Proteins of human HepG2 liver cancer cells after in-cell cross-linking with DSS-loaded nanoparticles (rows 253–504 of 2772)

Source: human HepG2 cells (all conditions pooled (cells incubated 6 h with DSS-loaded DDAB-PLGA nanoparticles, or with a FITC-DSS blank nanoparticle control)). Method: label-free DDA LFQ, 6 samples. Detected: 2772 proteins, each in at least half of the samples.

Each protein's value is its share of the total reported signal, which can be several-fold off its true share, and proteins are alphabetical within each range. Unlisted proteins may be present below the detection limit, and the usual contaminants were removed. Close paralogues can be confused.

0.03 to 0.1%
Alanine--tRNA ligase, cytoplasmic (AARS1) [P49588]; 3-ketoacyl-CoA thiolase, mitochondrial (ACAA2) [P42765]; Acetyl-CoA acetyltransferase, mitochondrial (ACAT1) [P24752]; Double-stranded RNA-specific adenosine deaminase (ADAR) [P55265]; Alkyldihydroxyacetonephosphate synthase, peroxisomal (AGPS) [O00116]; Apoptosis-inducing factor 1, mitochondrial (AIFM1) [O95831]; Adenylate kinase 2, mitochondrial (AK2) [P54819]; Delta-1-pyrroline-5-carboxylate synthase (ALDH18A1) [P54886]; Intestinal-type alkaline phosphatase (ALPI) [P09923]; THO complex subunit 4 (ALYREF) [Q86V81]; Acidic leucine-rich nuclear phosphoprotein 32 family member A (ANP32A) [P39687]; Annexin A3 (ANXA3) [P12429]; AP-2 complex subunit alpha-2 (AP2A2) [O94973]; AP-2 complex subunit beta (AP2B1) [P63010]; DNA repair nuclease/redox regulator APEX1 (APEX1) [P27695]; Aspartyl/asparaginyl beta-hydroxylase (ASPH) [Q12797]; ATPase family AAA domain-containing protein 3A (ATAD3A) [Q9NVI7]; Atlastin-3 (ATL3) [Q6DD88]; ATP synthase F(1) complex subunit gamma, mitochondrial (ATP5F1C) [P36542]; ATP synthase F(1) complex subunit delta, mitochondrial (ATP5F1D) [P30049]; ATP synthase peripheral stalk subunit b, mitochondrial (ATP5PB) [P24539]; ATP synthase peripheral stalk subunit OSCP, mitochondrial (ATP5PO) [P48047]; Barrier-to-autointegration factor (BANF1) [O75531]; Ribosome biogenesis protein BRX1 homolog (BRIX1) [Q8TDN6]; Complement component 1 Q subcomponent-binding protein, mitochondrial (C1QBP) [Q07021]; Multifunctional protein CAD (CAD) [P27708]; Calmodulin-3 (CALM3/CALM2/CALM1) [P0DP25]; Cullin-associated NEDD8-dissociated protein 1 (CAND1) [Q86VP6]; Chromobox protein homolog 3 (CBX3) [Q13185]; Complement decay-accelerating factor (CD55) [P08174].
Cell division control protein 42 homolog (CDC42) [P60953]; Chromodomain-helicase-DNA-binding protein 4 (CHD4) [Q14839]; Creatine kinase B-type (CKB) [P12277]; Procollagen galactosyltransferase 1 (COLGALT1) [Q8NBJ5]; Coatomer subunit alpha (COPA) [P53621]; Coatomer subunit beta (COPB1) [P53618]; Coatomer subunit gamma-1 (COPG1) [Q9Y678]; Cathepsin D (CTSD) [P07339]; Cullin-4A (CUL4A) [Q13619]; NADH-cytochrome b5 reductase 3 (CYB5R3) [P00387]; Aspartate--tRNA ligase, cytoplasmic (DARS1) [P14868]; DNA damage-binding protein 1 (DDB1) [Q16531]; ATP-dependent RNA helicase DDX1 (DDX1) [Q92499]; ATP-dependent RNA helicase DDX18 (DDX18) [Q9NVP1]; Protein DEK (DEK) [P35659]; H/ACA ribonucleoprotein complex subunit DKC1 (DKC1) [O60832]; Desmoglein-2 (DSG2) [Q14126]; Desmoplakin (DSP) [P15924]; Probable rRNA-processing protein EBP2 (EBNA1BP2) [Q99848]; Delta(3,5)-Delta(2,4)-dienoyl-CoA isomerase, mitochondrial (ECH1) [Q13011]; Enoyl-CoA hydratase, mitochondrial (ECHS1) [P30084]; Elongation factor 1-beta (EEF1B2) [P24534]; 116 kDa U5 small nuclear ribonucleoprotein component (EFTUD2) [Q15029]; Epidermal growth factor receptor (EGFR) [P00533]; Eukaryotic translation initiation factor 2 subunit 3 (EIF2S3/EIF2S3B) [P41091]; Eukaryotic translation initiation factor 3 subunit A (EIF3A) [Q14152]; Eukaryotic translation initiation factor 3 subunit B (EIF3B) [P55884]; Eukaryotic initiation factor 4A-III (EIF4A3) [P38919]; Eukaryotic translation initiation factor 4 gamma 1 (EIF4G1) [Q04637]; Eukaryotic translation initiation factor 5A-1 (EIF5A/EIF5A2/EIF5AL1) [P63241].
ELAV-like protein 1 (ELAVL1) [Q15717]; Epiplakin (EPPK1) [P58107]; Endoplasmic reticulum-Golgi intermediate compartment protein 1 (ERGIC1) [Q969X5]; Enhancer of rudimentary homolog (ERH) [P84090]; ERO1-like protein alpha (ERO1A) [Q96HE7]; Endoplasmic reticulum resident protein 29 (ERP29) [P30040]; Endoplasmic reticulum resident protein 44 (ERP44) [Q9BS26]; Extended synaptotagmin-1 (ESYT1) [Q9BSJ8]; Electron transfer flavoprotein subunit alpha, mitochondrial (ETFA) [P13804]; Electron transfer flavoprotein subunit beta (ETFB) [P38117]; Fumarate hydratase, mitochondrial (FH) [P07954]; Flotillin-1 (FLOT1) [O75955]; Ferritin heavy chain (FTH1) [P02794]; RNA-binding protein FUS (FUS) [P35637]; Ras GTPase-activating protein-binding protein 1 (G3BP1) [Q13283]; Polypeptide N-acetylgalactosaminyltransferase 2 (GALNT2) [Q10471]; Glycine--tRNA ligase (GARS1) [P41250]; Trifunctional purine biosynthetic protein adenosine-3 (GART) [P22102]; Stalled ribosome sensor GCN1 (GCN1) [Q92616]; Rab GDP dissociation inhibitor beta (GDI2) [P50395]; Glutamate dehydrogenase 1, mitochondrial (GLUD1/GLUD2) [P00367]; Guanine nucleotide-binding protein G(i) subunit alpha-2 (GNAI2) [P04899]; Guanine nucleotide-binding protein G(I)/G(S)/G(T) subunit beta-2 (GNB2) [P62879]; Glycerol-3-phosphate dehydrogenase, mitochondrial (GPD2) [P43304]; GTP-binding protein 4 (GTPBP4) [Q9BZE4]; Histone H1.0 (H1-0) [P07305]; Histone H1.2 (H1-2/H1-3) [P16403]; Histone H1.5 (H1-5) [P16401]; Trifunctional enzyme subunit beta, mitochondrial (HADHB) [P55084]; Histone deacetylase 2 (HDAC2) [Q92769].
Hepatoma-derived growth factor (HDGF) [P51858]; HLA class I histocompatibility antigen, C alpha chain (HLA-C/HLA-H) [P10321]; High mobility group protein B1 (HMGB1/HMGB1P1) [P09429]; Heterogeneous nuclear ribonucleoprotein A0 (HNRNPA0) [Q13151]; Heterogeneous nuclear ribonucleoprotein F (HNRNPF) [P52597]; Heterogeneous nuclear ribonucleoprotein U-like protein 2 (HNRNPUL2) [Q1KMD3]; Peroxisomal multifunctional enzyme type 2 (HSD17B4) [P51659]; Heat shock 70 kDa protein 4 (HSPA4) [P34932]; Isoleucine--tRNA ligase, cytoplasmic (IARS1) [P41252]; Interferon-induced transmembrane protein 3 (IFITM3) [Q01628]; MICOS complex subunit MIC60 (IMMT) [Q16891]; Inosine-5'-monophosphate dehydrogenase 2 (IMPDH2) [P12268]; Importin-5 (IPO5) [O00410]; Importin-7 (IPO7) [O95373]; Lysine--tRNA ligase (KARS1) [Q15046]; KH domain-containing, RNA-binding, signal transduction-associated protein 1 (KHDRBS1) [Q07666]; Kinectin (KTN1) [Q86UP2]; Leucine--tRNA ligase, cytoplasmic (LARS1) [Q9P2J5]; LIM domain and actin-binding protein 1 (LIMA1) [Q9UHB6]; Protein ERGIC-53 (LMAN1) [P49257]; Lon protease homolog, mitochondrial (LONP1) [P36776]; Methionine--tRNA ligase, cytoplasmic (MARS1) [P56192]; DNA replication licensing factor MCM2 (MCM2) [P49736]; DNA replication licensing factor MCM4 (MCM4) [P33991]; DNA replication licensing factor MCM5 (MCM5) [P33992]; DNA replication licensing factor MCM6 (MCM6) [Q14566]; Macrophage migration inhibitory factor (MIF) [P14174]; C-type mannose receptor 2 (MRC2) [Q9UBG0]; C-1-tetrahydrofolate synthase, cytoplasmic (MTHFD1) [P11586]; Myb-binding protein 1A (MYBBP1A) [Q9BQG0].
Myosin regulatory light chain 12A (MYL12A/MYL12B) [P19105]; Unconventional myosin-Ic (MYO1C) [O00159]; Nuclear autoantigenic sperm protein (NASP) [P49321]; RNA cytidine acetyltransferase (NAT10) [Q9H0A0]; Nucleolar and coiled-body phosphoprotein 1 (NOLC1) [Q14978]; 28S rRNA (cytosine(4447)-C(5))-methyltransferase (NOP2) [P46087]; Nucleolar protein 58 (NOP58) [Q9Y2X3]; RNA cytosine C(5)-methyltransferase NSUN2 (NSUN2) [Q08J23]; Nuclear pore complex protein Nup155 (NUP155) [O75694]; Nuclear pore membrane glycoprotein 210 (NUP210) [Q8TEM1]; 2-oxoglutarate dehydrogenase complex component E1 (OGDH) [Q02218]; Succinyl-CoA:3-ketoacid coenzyme A transferase 1, mitochondrial (OXCT1) [P55809]; Proliferation-associated protein 2G4 (PA2G4) [Q9UQ80]; Bifunctional phosphoribosylaminoimidazole carboxylase/phosphoribosylaminoimidazole succinocarboxamide synthetase (PAICS) [P22234]; Proliferating cell nuclear antigen (PCNA) [P12004]; Programmed cell death protein 6 (PDCD6) [O75340]; Phosphoglycerate mutase 1 (PGAM1) [P18669]; D-3-phosphoglycerate dehydrogenase (PHGDH) [O43175]; Procollagen-lysine,2-oxoglutarate 5-dioxygenase 1 (PLOD1) [Q02809]; Multifunctional procollagen lysine hydroxylase and glycosyltransferase LH3 (PLOD3) [O60568]; Serum paraoxonase/arylesterase 2 (PON2) [Q15165]; Serine/threonine-protein phosphatase 2A 65 kDa regulatory subunit A alpha isoform (PPP2R1A) [P30153]; Peroxiredoxin-2 (PRDX2) [P32119]; Pre-mRNA-processing factor 19 (PRPF19) [Q9UMS4]; Proteasome subunit alpha type-1 (PSMA1) [P25786]; Proteasome subunit alpha type-5 (PSMA5) [P28066]; Proteasome subunit alpha type-6 (PSMA6) [P60900]; Proteasome subunit alpha type-7 (PSMA7) [O14818]; Proteasome subunit beta type-3 (PSMB3) [P49720]; 26S proteasome non-ATPase regulatory subunit 13 (PSMD13) [Q9UNM6].
26S proteasome non-ATPase regulatory subunit 2 (PSMD2) [Q13200]; Ras-related protein Rab-11B (RAB11B) [Q15907]; Ras-related protein Rab-14 (RAB14) [P61106]; Ras-related protein Rab-1A (RAB1A) [P62820]; Ras-related protein Rab-2A (RAB2A/RAB2B) [P61019]; Ras-related protein Rab-5C (RAB5C) [P51148]; RNA-binding protein Raly (RALY) [Q9UKM9]; Arginine--tRNA ligase, cytoplasmic (RARS1) [P54136]; Histone-binding protein RBBP7 (RBBP7) [Q16576]; RNA-binding protein 14 (RBM14) [Q96PK6]; RNA-binding protein 39 (RBM39) [Q14498]; Regulator of chromosome condensation (RCC1) [P18754]; Protein RCC2 (RCC2) [Q9P258]; Reticulocalbin-1 (RCN1) [Q15293]; Transforming protein RhoA (RHOA) [P61586]; Ribonuclease inhibitor (RNH1) [P13489]; Large ribosomal subunit protein uL16 (RPL10) [P27635]; Large ribosomal subunit protein uL1 (RPL10A) [P62906]; Large ribosomal subunit protein uL22 (RPL17) [P18621]; Large ribosomal subunit protein eL19 (RPL19) [P84098]; Large ribosomal subunit protein eL21 (RPL21) [P46778]; Large ribosomal subunit protein eL22 (RPL22) [P35268]; Large ribosomal subunit protein uL23 (RPL23A) [P62750]; Large ribosomal subunit protein eL24 (RPL24) [P83731]; Large ribosomal subunit protein uL24 (RPL26) [P61254]; Large ribosomal subunit protein eL27 (RPL27) [P61353]; Large ribosomal subunit protein uL15 (RPL27A) [P46776]; Large ribosomal subunit protein eL28 (RPL28) [P46779]; Large ribosomal subunit protein eL31 (RPL31) [P62899]; Large ribosomal subunit protein eL32 (RPL32) [P62910].
Large ribosomal subunit protein eL34 (RPL34) [P49207]; Large ribosomal subunit protein uL29 (RPL35) [P42766]; Large ribosomal subunit protein eL33 (RPL35A) [P18077]; Large ribosomal subunit protein eL36 (RPL36) [Q9Y3U8]; Large ribosomal subunit protein uL2 (RPL8) [P62917]; Large ribosomal subunit protein P1 (RPLP1) [P05386]; Small ribosomal subunit protein eS10 (RPS10) [P46783]; Small ribosomal subunit protein uS11 (RPS14) [P62263]; Small ribosomal subunit protein eS17 (RPS17) [P08708]; Small ribosomal subunit protein uS10 (RPS20) [P60866]; Small ribosomal subunit protein uS12 (RPS23) [P62266]; Small ribosomal subunit protein eS25 (RPS25) [P62851]; Ribosomal RNA processing protein 1 homolog B (RRP1B) [Q14684]; RNA-splicing ligase RtcB homolog (RTCB) [Q9Y3I0]; Reticulon-4 (RTN4) [Q9NQC3]; RuvB-like 1 (RUVBL1) [Q9Y265]; RuvB-like 2 (RUVBL2) [Q9Y230]; Protein S100-A11 (S100A11) [P31949]; Protein S100-A4 (S100A4) [P26447]; Scaffold attachment factor B1 (SAFB) [Q15424]; Succinate dehydrogenase [ubiquinone] iron-sulfur subunit, mitochondrial (SDHB) [P21912]; SERPINE1 mRNA-binding protein 1 (SERBP1) [Q8NC51]; Splicing factor 3A subunit 1 (SF3A1) [Q15459]; Splicing factor 3B subunit 2 (SF3B2) [Q13435]; Sideroflexin-1 (SFXN1) [Q9H9B4]; ADP/ATP translocase 3 (SLC25A6) [P12236]; SWI/SNF-related matrix-associated actin-dependent regulator of chromatin subfamily A member 5 (SMARCA5) [O60264]; Structural maintenance of chromosomes protein 1A (SMC1A) [Q14683]; Structural maintenance of chromosomes protein 3 (SMC3) [Q9UQE7]; Staphylococcal nuclease domain-containing protein 1 (SND1) [Q7KZF4].
U1 small nuclear ribonucleoprotein 70 kDa (SNRNP70) [P08621]; Small nuclear ribonucleoprotein-associated proteins B and B' (SNRPB/SNRPN) [P14678]; Small nuclear ribonucleoprotein Sm D1 (SNRPD1) [P62314]; Small nuclear ribonucleoprotein Sm D2 (SNRPD2) [P62316]; Small nuclear ribonucleoprotein Sm D3 (SNRPD3) [P62318]; Small nuclear ribonucleoprotein E (SNRPE) [P62304]; Superoxide dismutase [Mn], mitochondrial (SOD2) [P04179]; Sulfide:quinone oxidoreductase, mitochondrial (SQOR) [Q9Y6N5]; Signal recognition particle receptor subunit beta (SRPRB) [Q9Y5M8]; Serine/arginine repetitive matrix protein 2 (SRRM2) [Q9UQ35]; Serine/arginine-rich splicing factor 3 (SRSF3) [P84103]; Serine/arginine-rich splicing factor 6 (SRSF6) [Q13247]; Serine/arginine-rich splicing factor 7 (SRSF7) [Q16629]; Single-stranded DNA-binding protein, mitochondrial (SSBP1) [Q04837]; Translocon-associated protein subunit delta (SSR4) [P51571]; FACT complex subunit SSRP1 (SSRP1) [Q08945]; Stress-induced-phosphoprotein 1 (STIP1) [P31948]; Dolichyl-diphosphooligosaccharide--protein glycosyltransferase subunit STT3A (STT3A) [P46977]; Activated RNA polymerase II transcriptional coactivator p15 (SUB1) [P53999]; FACT complex subunit SPT16 (SUPT16H) [Q9Y5B9]; Surfeit locus protein 4 (SURF4) [O15260]; Heterogeneous nuclear ribonucleoprotein Q (SYNCRIP) [O60506]; Transgelin-2 (TAGLN2) [P37802]; Transaldolase (TALDO1) [P37837]; Thyroid hormone receptor-associated protein 3 (THRAP3) [Q9Y2W1]; Talin-1 (TLN1) [Q9Y490]; Lamina-associated polypeptide 2, isoform alpha (TMPO) [P42166]; Transportin-1 (TNPO1) [Q92973]; DNA topoisomerase 1 (TOP1) [P11387]; Tropomyosin alpha-4 chain (TPM4) [P67936].
Thioredoxin (TXN) [P10599]; Thioredoxin reductase 1, cytoplasmic (TXNRD1) [Q16881]; Splicing factor U2AF 35 kDa subunit (U2AF1) [Q01081]; Cytochrome b-c1 complex subunit 1, mitochondrial (UQCRC1) [P31930]; Vesicle-associated membrane protein-associated protein A (VAPA) [Q9P0L0]; Valine--tRNA ligase (VARS1) [P26640]; Vinculin (VCL) [P18206]; Vacuolar protein sorting-associated protein 35 (VPS35) [Q96QK1]; Tyrosine--tRNA ligase, cytoplasmic (YARS1) [P54577]; 14-3-3 protein beta/alpha (YWHAB) [P31946]; 14-3-3 protein theta (YWHAQ) [P27348]; Zinc finger CCCH-type antiviral protein 1 (ZC3HAV1) [Q7Z2W4].